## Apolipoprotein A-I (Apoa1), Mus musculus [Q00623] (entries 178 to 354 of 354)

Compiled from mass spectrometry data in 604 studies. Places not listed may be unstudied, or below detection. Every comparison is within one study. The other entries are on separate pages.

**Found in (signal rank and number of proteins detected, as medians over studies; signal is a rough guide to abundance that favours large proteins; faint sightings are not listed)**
  dorsal root ganglion macrophages [#1100 of 1900 (1 study)]
  peritoneal macrophages [#2100 of 6800 (1 study)]
  blood myeloid cells [#2400 of 6000 (1 study)]
  tail tendon [#1600 of 2300 (1 study)]
  forebrain [#2200 of 4700 (2 studies, 830 to 3600)]
  cortical GFP-negative cells [#2600 of 4700 (1 study)]
  brainstem [#2700 of 5000 (2 studies, 1200 to 4300)]
  bone marrow inflammatory monocytes [#3200 of 6700 (1 study)]
  lung neutrophils [#2700 of 4200 (1 study)]
  liver sinusoidal endothelial cells [#3500 of 6500 (1 study)]
  astrocytes [#4200 of 6200 (1 study)]

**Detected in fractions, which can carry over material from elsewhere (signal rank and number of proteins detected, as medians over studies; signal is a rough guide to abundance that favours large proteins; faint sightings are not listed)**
  blood serum, LDL [#1 of 400 (1 study)]
  blood serum, depleted of abundant proteins [#2 of 740 (5 studies, 1 to 4)]
  blood serum, HDL [#2 of 610 (1 study)]
  blood serum, VLDL [#5 of 960 (1 study)]
  blood plasma, extracellular vesicles [#8 of 1500 (3 studies, 5 to 16)]
  heart, amyloid fibrils [#7 of 310 (1 study)]
  blood plasma, depleted of abundant proteins [#7 of 130 (2 studies, 4 to 10)]
  blood serum, extracellular vesicles (Mus musculus with Leishmania infantum) [#12 of 280 (1 study)]
  bronchoalveolar lavage fluid, extracellular vesicles [#14 of 330 (1 study)]
  blood plasma, VLDL [#13 of 170 (1 study)]
  lung, insoluble fraction [#46 of 2000 (1 study)]
  lung, soluble fraction [#47 of 1900 (1 study)]
  lung, nuclear extract [#97 of 7400 (1 study)]
  heart left ventricle, soluble fraction [#70 of 3800 (1 study)]
  kidney, nuclear extract [#96 of 7200 (1 study)]
  blood plasma, extracellular vesicles (Mus musculus with Homo sapiens with Plasmodium vivax) [#21 of 250 (1 study)]
  cerebral cortex, cytosol [#150 of 8200 (1 study)]
  Engelbreth-Holm-Swarm sarcoma, extracellular matrix [#70 of 1600 (1 study)]
  liver, membranes [#130 of 3500 (1 study)]
  triceps brachii muscle, soluble fraction [#67 of 720 (1 study)]
  cerebrospinal fluid, depleted of abundant proteins [#37 of 220 (1 study)]
  dental epithelium, nucleus [#120 of 2000 (1 study)]
  tail tendon, soluble fraction [#140 of 2600 (1 study)]
  liver, post-nuclear supernatant [#180 of 3800 (1 study)]
  liver, cytoplasm [#260 of 6600 (1 study)]
  tail tendon, high salt/SDS extract [#120 of 1100 (1 study)]
  adipocytes, extracellular vesicles [#160 of 1800 (1 study)]
  primary hepatocytes, insoluble fraction [#180 of 2200 (1 study)]
  hippocampus, cytosol [#360 of 7800 (1 study)]
  heart, membranes [#250 of 3800 (2 studies, 220 to 290)]
  blood serum, glycoprotein enrichment [#110 of 600 (1 study)]
  skeletal muscle, soluble fraction [#270 of 3100 (1 study)]
  skeletal muscle, cytosol [#190 of 1500 (1 study)]
  kidney, ribosomes [#92 of 310 (1 study)]
  sciatic nerve, myelin [#170 of 1000 (1 study)]
  liver, extracellular matrix [#290 of 2800 (1 study)]
  skeletal muscle, myofibrillar fraction [#180 of 1100 (1 study)]
  lung, integral membranes [#270 of 2200 (1 study)]
  liver, nuclear extract [#480 of 6500 (1 study)]
  triceps brachii muscle, myofibrillar fraction [#130 of 460 (1 study)]
  pancreas, soluble fraction [#440 of 4000 (1 study)]
  heart, integral membranes [#240 of 1100 (1 study)]
  liver, mitochondria [#360 of 2300 (4 studies, 66 to 610)]
  heart, mitochondria [#300 of 1600 (4 studies, 290 to 310)]
  small intestine, extracellular vesicles [#230 of 900 (1 study)]
  testis, 80S ribosomes [#310 of 1400 (1 study)]
  kidney, integral membranes [#350 of 1700 (1 study)]
  intestine, integral membranes [#390 of 1900 (1 study)]
  gastrocnemius muscle, soluble fraction [#650 of 4300 (1 study)]
  brown adipose tissue, mitochondria [#560 of 2900 (2 studies, 380 to 740)]
  kidney, extracted fraction [#530 of 2300 (1 study)]
  bone marrow neutrophils, neutrophil extracellular traps (Mus musculus with SFTS virus) [#750 of 4200 (1 study)]
  liver, nucleus [#630 of 2800 (1 study)]
  lung, extracellular vesicles [#610 of 2600 (1 study)]
  urinary bladder, integral membranes [#530 of 1800 (1 study)]
  brain microvessels, microvascular fragments [#1300 of 9100 (1 study)]
  brain and spinal cord, myelin [#1200 of 4400 (1 study)]
  cerebral cortex, synaptosomes [#1700 of 8100 (1 study)]
  bone marrow neutrophils, neutrophil extracellular traps [#1300 of 4600 (1 study)]
  hippocampus, synaptosomes [#2100 of 8100 (1 study)]

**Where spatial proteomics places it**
  cytoplasm (UniProt gives secreted) [liver]

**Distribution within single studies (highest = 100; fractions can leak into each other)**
  lung 100, heart 71, spleen 57, liver 51, down to skeletal muscle 41
  kidney 100, liver 73, brain 29
  intestinal villus 100, intestinal smooth muscle 18, intestinal crypt (Paneth cell-enriched) 9
  lung 100, kidney 1
  tendon 100, skeletal muscle 72, muscle-tendon junction 33
  cerebellum 100, cerebral cortex 47, hippocampus 45
  liver 100, kidney 94, brain 26
  heart 100, subcutaneous white adipose tissue 99, gonadal adipose tissue 96, lung 92, down to large intestine 7
  sciatic nerve 100, paw skin 54, dorsal root ganglion 22, dorsal spinal cord 16
  posterior presomitic mesoderm 100, anterior presomitic mesoderm 55, somites 46

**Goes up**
  aorta arch of adult male Ldlr-/- mice; high-fat diet vs normal chow diet: 1.6-fold (n=5)
  B cells purified from lymph nodes of adult C57BL/6 mice; anti-CD40 (40 h) vs naive: 1.6-fold (n=3)
  VLDL isolated by ultracentrifugation from pooled blood plasma of fasted C57BL/6 mice; Apoa5 knockout vs wild type: 4.1-fold (n=4)
  crude mitochondrial fraction from brown adipose tissue of adult mice; cold (6 °C) for 7 days vs thermoneutrality (30 °C): 1.5-fold (n=3)
  interscapular brown adipose tissue of mice; high-fat diet vs normal chow diet: 1.5-fold (n=4)
  brown adipose tissue of mice; Emc3 knockout vs floxed control: 1.5-fold (n=3)
  primary CD4+ T cells from mice transduced with an empty vector; CD3/CD28 activation for 24 h vs non-stimulated, empty vector: 2.9-fold (n=4)
  primary CD4+ T cells from mice transduced with an empty vector; CD3/CD28 activation for 48 h vs non-stimulated, empty vector: 1.6-fold (n=4)
  colon of adult C57BL/6 mice; DSS-induced colitis vs healthy control: 2.4-fold (n=2)
  isolated colonic epithelial cells of mice; Citrobacter rodentium infection (14 days) vs uninfected, in Dhps floxed mice: 2.2-fold (n=4)
  isolated colonic epithelial cells of mice; Citrobacter rodentium infection (14 days) vs uninfected, in epithelial Dhps-deleted mice: 2.7-fold (n=3)
  EpCAM+ colonic epithelial cells sorted from distal colon of C57BL/6 mice; wild-type C. rodentium-attached cells (6 dpi) vs uninfected: 2.4-fold (n=3)
  EpCAM+ colonic epithelial cells sorted from distal colon of C57BL/6 mice; CRM12 C. rodentium-attached cells (6 dpi) vs uninfected: 1.8-fold (n=3)
  corpus callosum of mice; lysolecithin lesion at 7 dpi vs no injection: 6.1-fold (n=4)
  distal colon of mice; treated vs untreated: 3.7-fold (n=8)
  ileum of mice; treated vs untreated: 1.6-fold (n=8)
  intestinal epithelial cells isolated from the colon of mice; wild-type Citrobacter rodentium infection vs uninfected: 1.9-fold (n=2)
  kidney of adult mice; unilateral ureteral obstruction vs sham operation: 2-fold (n=5)
  mitochondria isolated from liver of adult C3H/HeJ mice; DEN-induced tumor vs saline-treated liver: 5-fold (n=8)
  mitochondria isolated from liver of adult C3H/HeJ mice; DEN-induced tumor vs nontumor tissue of DEN-treated mice: 5-fold (n=9)
  liver of BALB/c nude mice; SEKI melanoma xenograft cachexia vs tumour-free controls, females: 1.7-fold (n=2)
  liver of BALB/c nude mice; SEKI melanoma xenograft cachexia vs tumour-free controls, males: 1.7-fold (n=2)
  liver of mice; advanced NASH (fibrotic) vs normal: 2.6-fold (n=8)
  cytoplasmic fraction of livers from 3-month-old C57BL/6 mice; hepatocyte-specific Atg7 knockout vs control: 1.8-fold
  cytoplasmic fraction of livers from 3-month-old C57BL/6 mice; hepatocyte Atg7 knockout with p62 S351A vs control: 1.8-fold
  lung tissue of mice; bleomycin vs saline, in Vcan heterozygous mice: 3.3-fold (n=3)
  lung of adult C57BL/6J mice; bleomycin (21 days) vs PBS, in wild type: 1.5-fold (n=3)
  pancreas of mice; cerulein-induced acute pancreatitis vs sham: 3.3-fold (n=6)
  proximal colon of mice; treated vs untreated: 2.7-fold (n=8)
  retinas of young adult C57BL/6J mice raised in the dark until P28 then in cyclic light; rd10 retinal degeneration vs wild type: 1.8-fold (n=6)
  skin of mice; skin incision vs sham: 2.3-fold (n=3)
  superior mesenteric artery of 14-week-old mice; smooth muscle-specific LRP1 knockout vs wild type: 4.4-fold (n=4)
  tears of adult female mice; corneal abrasion (18 h) vs basal, in Pax6+/- mutant mice: 91-fold (n=5)
  tears of adult male mice; corneal abrasion (18 h) vs basal, in Pax6+/+ mice: 6.1-fold (n=5)
  tears of adult male mice; corneal abrasion (18 h) vs basal, in Pax6+/- mutant mice: 94-fold (n=5)
  testis of 11-month-old male mice; human aromatase overexpression (AROM+) vs wild type: 3.1-fold (n=3)
  24 h urine collections from adult LRP2(fl/fl);apoE-Cre mice; proximal tubule megalin deletion vs Cre-negative control, before cardiac arrest and CPR: 11-fold (n=2)

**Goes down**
  adipocyte-derived extracellular vesicles from epididymal white adipose tissue of male C57BL/6J mice, isolated by size-exclusion chromatography; obese vs lean mice, SEC-isolated AdEVs: 2.5-fold (n=4)
  CD19+ B cells sorted from lymph nodes of adult C57BL/6 mice; LPS and IL-4 (24 h) vs naive: 2.1-fold (n=3)
  B cells purified from lymph nodes of adult C57BL/6 mice; anti-CD40 + IL-4 (40 h) vs naive: 2.6-fold (n=3)
  B cells purified from lymph nodes of adult C57BL/6 mice; anti-IgM (40 h) vs naive: 3.3-fold (n=3)
  B cells purified from lymph nodes of adult C57BL/6 mice; anti-IgM + anti-CD40 (40 h) vs naive: 3.7-fold (n=3)
  B cells purified from lymph nodes of adult C57BL/6 mice; anti-IgM + anti-CD40 + IL-4 (40 h) vs naive: 6-fold (n=3)
  B cells purified from lymph nodes of adult C57BL/6 mice; anti-IgM + IL-4 (40 h) vs naive: 5.9-fold (n=3)
  blood plasma of haptoglobin-knockout mice; 5 days after Trypanosoma brucei brucei infection vs before infection, in haptoglobin-knockout mice: 1.7-fold (n=4)
  blood plasma of haptoglobin-knockout mice; 12 days after Trypanosoma brucei brucei infection vs before infection, in haptoglobin-knockout mice: 1.8-fold (n=3)
  small-protein-enriched blood plasma of male C57BL/6J mice; cold (5 °C) vs thermoneutral (30 °C), 3 weeks: 1.8-fold (n=8)
  serum of adult male DBA/2 mice; malaria-associated ARDS at 7 days post-infection vs uninfected control: 1.6-fold (n=4)
  TCA/acetone-precipitated serum of adult male DBA/2 mice; malaria-associated ARDS at 7 days post-infection vs uninfected control: 2-fold (n=4)
  membrane fraction of bone marrow cells from INR leukemic mice cultured ex vivo; methyl beta-cyclodextrin (6 h) vs vehicle: 1.5-fold (n=3)
  membrane fraction of bone marrow cells from INR leukemic mice cultured ex vivo; methyl beta-cyclodextrin (24 h) vs vehicle: 1.8-fold (n=3)
  brain of C57BL/6J mice; 4 weeks vs 1 week of age: 2.1-fold (n=9)
  primary CD4+ T cells from mice transduced with a Foxk1 vector vs primary CD4+ T cells from mice transduced with an empty vector; FOXK1 overexpression vs empty vector, both activated with CD3/CD28 for 48 h: 1.9-fold (n=4)
  cerebral cortex of 10-day-old mice; Pex2 knockout vs control: 2-fold (n=5)
  epididymal visceral white adipose tissue of mice; 8 weeks high-fat diet vs 8 weeks regular chow: 2.1-fold (n=5)
  epididymal visceral white adipose tissue of mice; 4 weeks high-fat diet then 4 weeks chow vs 8 weeks regular chow: 3.3-fold (n=5)
  ultrapure mitochondria isolated from hearts of 17-week-old mice; Ssbp1 knockout vs control: 1.6-fold (n=5)
  heart tissue of mice; heterozygous Chchd10 mutant knock-in vs wild type: 1.7-fold (n=4)
  heart of young mice; cardiac-specific Cox10 knockout vs wild type: 1.7-fold (n=5)
  hearts of C57BL/6J mice; Ant1 knockout vs wild type: 1.6-fold (n=3)
  hearts of mice; AAV wild-type Rbm20 vs PBS, in wild-type mice: 1.4-fold (n=4)
  kidney of C57BL/6J mice; 4 weeks vs 1 week of age: 2.8-fold (n=10)
  Lin-negative leukemia stem cells sorted from spleens of leukemic mice; Slc6a6 (TauT) knockout vs wild type: 4.3-fold (n=5)
  liver of male C57BL/6 mice; NPLC0393 vs no NPLC0393, both with CCl4: 1.4-fold (n=3)
  liver of C57BL/6J mice; 4 weeks vs 1 week of age: 2.2-fold (n=10)
  livers of adult female mice after 24 h fasting; hepatocyte Tsc1 knockout with RagA GTP vs wild type: 1.9-fold (n=4)
  peptidisc membrane protein library from liver of mice; high-fat diet with ethanol in drinking water vs untreated: 3.6-fold (n=3)
  liver of mice; liver-specific Lonp1 knockout vs wild type: 1.7-fold (n=3)
  liver of mice; long-acting glucagon analogue vs vehicle, chow diet: 2-fold (n=4)
  liver of mice; partial hepatectomy vs control: 1.6-fold (n=7)
  lung of adult C57BL/6J mice; Adh5 knockout vs wild type, both bleomycin-treated: 1.5-fold (n=3)
  lung of mice; Bothrops jararaca venom (3 h) vs saline: 1.9-fold (n=6)
  CD11b-positive microglia isolated from cerebrum of mice; APP NL-G-F knock-in vs wild type, 12 months old: 3.8-fold (n=3)
  primary hepatocytes isolated from liver of adult male C57BL/6NTac mice and 2D-cultured vs liver of adult male C57BL/6NTac mice; 24 h 2D culture of primary hepatocytes vs whole liver: 2.2-fold (n=8)
  myofibrillar fraction of gastrocnemius muscle of male CD2F1 mice; C26 cancer cachexia vs saline-injected control: 1.5-fold (n=6)
  tail tendon of 18-week-old female C57BL/6J mice, high-salt and SDS extract fraction; oim/oim vs wild type, C57BL/6J background: 7.2-fold (n=3)

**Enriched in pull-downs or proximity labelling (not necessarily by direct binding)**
  anti-GR chromatin pull-downs from liver of mice on a low-fat diet vs anti-IgG chromatin pull-downs from liver of mice on a low-fat diet; GR ChIP vs IgG ChIP, low-fat diet: 2.2-fold (n=3)
  anti-GR chromatin pull-downs from liver of mice on a high-fat diet vs anti-IgG chromatin pull-downs from liver of mice on a high-fat diet; GR ChIP vs IgG ChIP, high-fat diet: 2.7-fold (n=3)
  streptavidin pull-downs of APEX2-biotinylated proteins from the substantia nigra pars compacta of adult mice with Anxa1-Cre-targeted dopamine neurons; Anxa1-Cre APEX2 pull-down vs Cre-negative control, Lrrk2 G2019S vehicle: quantified only in G2019S vehicle (n=3)

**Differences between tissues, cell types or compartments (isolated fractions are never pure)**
  Mus musculus; brain capillary fraction vs whole brain lysate: 2.8-fold higher (n=4)
  Mus musculus; heart vs skeletal muscle: 1.7-fold higher (n=4)
  laser-capture microdissected regions of mouse small intestine; crypt region (Paneth cell-enriched) vs villi: 12-fold lower (n=3)
  Mus musculus; kidney vs brain: 3.4-fold higher (n=2)
  Mus musculus; kidney vs brain: 3.5-fold higher (n=2)
  Mus musculus nuclear extract; kidney vs liver, ZT4: 4.2-fold higher (n=3)
  Mus musculus nuclear extract; kidney vs liver, ZT7: 3.2-fold higher (n=3)
  Mus musculus; Lgr5-high cells vs Lgr5-low cells: 2.4-fold lower (n=12)
  Mus musculus; liver vs brain: 2.5-fold higher (n=2)
  Mus musculus; liver vs brain: 3.8-fold higher (n=2)
  Mus musculus; lung vs kidney: 61-fold higher (n=3)
  Mus musculus membranes; lung vs liver: 1.7-fold higher (n=3)
  Mus musculus nuclear extract; lung vs liver, ZT7: 4.6-fold higher (n=3)
  Mus musculus; posterior PSM vs anterior PSM: 1.8-fold higher (n=3)
  Mus musculus; epithelial cell-enriched fraction vs whole jejunum tissue: 1.6-fold higher (n=9)
  soleus muscle of mice, dissected into parts; tendon vs muscle-tendon junction: 2.7-fold higher (n=4)